== At1g77620 (P-loop containing nucleoside triphosphate hydrolases superfamily protein) in Arabidopsis thaliana [AT1G77620] ==

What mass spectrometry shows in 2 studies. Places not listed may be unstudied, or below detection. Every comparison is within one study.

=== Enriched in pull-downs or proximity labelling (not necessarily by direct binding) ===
histone H2B-TurboID pull-down vs nuclear TurboID-YFP control [biotin-labelled streptavidin pull-downs from transgenic Arabidopsis thaliana seedlings expressing nuclear TurboID-YFP]: 4.8× (n=3)
CHR4 pull-down vs YFP alone [GFP-trap pull-downs from nuclei of Arabidopsis thaliana shoot tissue]: quantified only in CHR4 bait (n=3)
AP1 pull-down vs YFP alone [GFP-trap pull-downs from nuclei of Arabidopsis thaliana shoot tissue]: quantified only in AP1 bait (n=3)